== Tm4sf4 Transmembrane 4 L6 family member 4 in Mus musculus ==

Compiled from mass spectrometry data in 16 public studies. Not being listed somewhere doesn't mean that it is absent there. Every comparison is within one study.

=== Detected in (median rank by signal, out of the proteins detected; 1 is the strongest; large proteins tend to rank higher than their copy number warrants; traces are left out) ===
* pancreatic cancer cells — #280 of 7100 (1 study)
* AML12 cells — #1000 of 3900 (2 studies, 870 to 1200)
* MIN6 cells — #2800 of 8300 (1 study)
* pancreatic islets — #2800 of 5500 (1 study)
* liver — #3600 of 7000 (4 studies, 1400 to 5100)
* hepatocytes — #4200 of 7700 (2 studies, 3900 to 4400)

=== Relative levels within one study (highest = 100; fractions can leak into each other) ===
* fractions of neural stem cells: cytosol 100, whole 30, nucleus 20

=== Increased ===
* trametinib plus nintedanib (3 days) vs untreated — secreted proteins in concentrated culture supernatant of mouse 9091 pancreatic cancer cells — quantified only in 9091 day 3 (n=3)
* trametinib plus nintedanib (7 days) vs untreated — secreted proteins in concentrated culture supernatant of mouse 9091 pancreatic cancer cells — quantified only in 9091 day 7 (n=3)
* 24 h starvation vs untreated — cultured Kras-driven mouse cancer cells (PMXS vector control line) — 2-fold (n=3)
* Lrrc58 siRNA B vs scramble siRNA — primary hepatocytes isolated from mouse liver, cultured — 1.4-fold (n=5)
* hymeglusin vs untreated control — mouse small intestinal organoids grown in culture — 2.3-fold (n=3)
* hepatocyte Tsc1 knockout vs wild type — livers of adult female mice after 24 h fasting — 1.7-fold (n=4)
* hepatocyte Tsc1 knockout with RagA GTP vs wild type — livers of adult female mice after 24 h fasting — 2.9-fold (n=4)

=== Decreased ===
* NPLC0393 vs no NPLC0393, both with CCl4 — liver of male C57BL/6 mice — 1.5-fold (n=3)

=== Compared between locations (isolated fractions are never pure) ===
* nucleus vs cytosol — mouse neural stem cells — 5.1-fold lower (n=4)